Title: Proteins in laser-microdissected near-normal alveoli from human idiopathic pulmonary fibrosis lung (1 to 255 of 3065)

Idiopathic pulmonary fibrosis is a progressive scarring disease of the lung in which repeated alveolar injury leads to excess extracellular matrix deposition. In formalin-fixed, paraffin-embedded lung sections from patients with the disease, a pathologist marked areas of alveoli that still looked near-normal. These areas were cut out by laser capture microdissection and their proteins were profiled by label-free mass spectrometry. Such regions are often used as the within-patient comparison for fibrotic areas and fibroblast foci.

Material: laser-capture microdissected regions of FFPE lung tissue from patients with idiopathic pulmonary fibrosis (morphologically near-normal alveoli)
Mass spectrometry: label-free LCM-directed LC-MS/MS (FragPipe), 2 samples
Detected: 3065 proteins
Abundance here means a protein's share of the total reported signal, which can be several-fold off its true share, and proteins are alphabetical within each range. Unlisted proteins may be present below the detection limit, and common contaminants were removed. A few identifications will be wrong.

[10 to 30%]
HBA1 [P69905]
HBB [P68871]

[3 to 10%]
ACTG1 [P63261]
H3-3A [P84243]

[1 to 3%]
ALB [P02768]
COL1A1 [P02452]
COL1A2 [P08123]
H2AX [P16104]
H2BC17 [P23527]
H4C1 [P62805]
S100A6 [P06703]
VIM [P08670]

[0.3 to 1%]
ANXA2 [P07355]
APCS [P02743]
APEH [P13798]
COL3A1 [P02461]
COL4A2 [P08572]
COL6A3 [P12111]
EEF1A1 [P68104]
FGG [P02679]
GAPDH [P04406]
H1-4 [P10412]
H2BC18 [Q5QNW6]
HBD [P02042]
IGHA1 [P01876]
IGHG1 [P01857]
KRT19 [P08727]
KRT8 [P05787]
MYL6 [P60660]
RPS27A [P62979]
TMSB4X [P62328]
YWHAZ [P63104]

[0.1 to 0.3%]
A2M [P01023]
AARS2 [Q5JTZ9]
ACTN4 [O43707]
ADH1B [P00325]
AHNAK [Q09666]
ALDOA [P04075]
ANXA1 [P04083]
ANXA5 [P08758]
APOA1 [P02647]
BGN [P21810]
CALM1 [P0DP23]
CAVIN1 [Q6NZI2]
CFL1 [P23528]
COL14A1 [Q05707]
COL5A1 [P20908]
COL6A1 [P12109]
COL6A2 [P12110]
DCN [P07585]
DES [P17661]
DNAJC11 [Q9NVH1]
DPYSL2 [Q16555]
EMILIN1 [Q9Y6C2]
ENO1 [P06733]
FGA [P02671]
FGB [P02675]
FLNA [P21333]
FN1 [P02751]
FTL [P02792]
GSN [P06396]
H1-5 [P16401]
H2BC20P [Q6DN03]
HNRNPA2B1 [P22626]
HSPA8 [P11142]
HSPB1 [P04792]
IGHG2 [P01859]
IGKC [P01834]
IGLC2 [P0DOY2]
ITGB2 [P05107]
KRT18 [P05783]
KRT7 [P08729]
LMNA [P02545]
LUM [P51884]
MIF [P14174]
MSN [P26038]
MYH9 [P35579]
PFN1 [P07737]
PGK1 [P00558]
PKM [P14618]
PPIA [P62937]
PRDX1 [Q06830]
PRDX2 [P32119]
PRELP [P51888]
S100A11 [P31949]
S100A9 [P06702]
SFTPA2 [Q8IWL1]
TAGLN [Q01995]
TAGLN2 [P37802]
TF [P02787]
TGM2 [P21980]
TPI1 [P60174]
TPM4 [P67936]
TPSB2 [P20231]
TUBA1B [P68363]
TUBB [P07437]
TUBB4B [P68371]
YWHAG [P61981]

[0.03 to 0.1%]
ACTA2 [P62736]
ACTN1 [P12814]
ACTR3 [P61158]
AK2 [P54819]
ALDH1A1 [P00352]
ALDH2 [P05091]
AMBP [P02760]
ANXA3 [P12429]
ANXA6 [P08133]
AOC3 [Q16853]
ATP5F1A [P25705]
ATP5F1B [P06576]
BLVRB [P30043]
C3 [P01024]
CA1 [P00915]
CALD1 [Q05682]
CAPG [P40121]
CAPZA1 [P52907]
CAT [P04040]
CAVIN2 [O95810]
CEP170 [Q5SW79]
CLIC1 [O00299]
CLTC [Q00610]
CLU [P10909]
CNDP2 [Q96KP4]
COL5A3 [P25940]
CORO1A [P31146]
COX5B [P10606]
COX6C [P09669]
CRIP2 [P52943]
CSRP1 [P21291]
CSTB [P04080]
CTSB [P07858]
CTSD [P07339]
CYB5A [P00167]
DPT [Q07507]
DPYSL3 [Q14195]
DSTN [P60981]
EEF1D [P29692]
EEF2 [P13639]
EHD2 [Q9NZN4]
EIF4A1 [P60842]
ELN [P15502]
EPB41L1 [Q9H4G0]
FABP5 [Q01469]
FBLN1 [P23142]
FHL1 [Q13642]
FUS [P35637]
GDI2 [P50395]
GNAI2 [P04899]
GNB1 [P62873]
GSTP1 [P09211]
H1-0 [P07305]
H1-2 [P16403]
HLA-B [P01889]
HLA-DRB1 [P01911]
HMGB1 [P09429]
HNRNPA1 [P09651]
HNRNPC [P07910]
HNRNPD [Q14103]
HNRNPK [P61978]
HP [P00738]
HPX [P02790]
HSP90AA1 [P07900]
HSP90AB1 [P08238]
HSP90B1 [P14625]
HSPA1A [P0DMV8]
HSPA5 [P11021]
HSPD1 [P10809]
HSPG2 [P98160]
IGHM [P01871]
IGLL5 [B9A064]
IQGAP1 [P46940]
JCHAIN [P01591]
LAMB2 [P55268]
LAMC1 [P11047]
LASP1 [Q14847]
LCP1 [P13796]
LDHA [P00338]
LDHB [P07195]
LGALS1 [P09382]
LGALS3 [P17931]
LYZ [P61626]
MDH2 [P40926]
MFAP4 [P55083]
MYH10 [P35580]
MYH11 [P35749]
MYH14 [Q7Z406]
MYO1C [O00159]
NCL [P19338]
NEFM [P07197]
NID1 [P14543]
NPM1 [P06748]
OGN [P20774]
P4HB [P07237]
PARK7 [Q99497]
PCBP1 [Q15365]
PDIA3 [P30101]
PEBP1 [P30086]
PLEC [Q15149]
POSTN [Q15063]
PPIB [P23284]
PRDX3 [P30048]
PRDX5 [P30044]
PRDX6 [P30041]
RAC1 [P63000]
RAN [P62826]
RAP1B [P61224]
RNASE3 [P12724]
RNH1 [P13489]
RPL13 [P26373]
RPL14 [P50914]
RPL22 [P35268]
RPL27A [P46776]
RPL31 [P62899]
RPL35 [P42766]
RPL4 [P36578]
RPL6 [Q02878]
RPL7A [P62424]
RPL8 [P62917]
RPLP2 [P05387]
RPS11 [P62280]
RPS14 [P62263]
RPS16 [P62249]
RPS18 [P62269]
RPS20 [P60866]
RPS25 [P62851]
RPS6 [P62753]
RPS6KA1 [Q15418]
RPS7 [P62081]
RPSA [P08865]
S100A4 [P26447]
S100A8 [P05109]
SELENBP1 [Q13228]
SERPINA1 [P01009]
SERPINA3 [P01011]
SERPINB1 [P30740]
SFPQ [P23246]
SH3BGRL3 [Q9H299]
SLC25A5 [P05141]
SMC3 [Q9UQE7]
SOD2 [P04179]
SPTAN1 [Q13813]
SPTBN1 [Q01082]
SRSF2 [Q01130]
TKT [P29401]
TLN1 [Q9Y490]
TMSB10 [P63313]
TPM1 [P09493]
TPM3 [P06753]
TUFM [P49411]
VAT1 [Q99536]
VCL [P18206]
VCP [P55072]
VTN [P04004]
YWHAB [P31946]
YWHAE [P62258]

Haemoglobin alpha and beta chains lead the list, and albumin, fibrinogen chains and immunoglobulins are also prominent, which reflects blood and plasma held in the alveolar capillaries. Epithelial keratins 19, 8 and 7 appear alongside collagens I, III, IV and VI, consistent with a mix of epithelium, basement membrane and interstitium. Mast cell tryptase (TPSB2) is also among the more abundant proteins.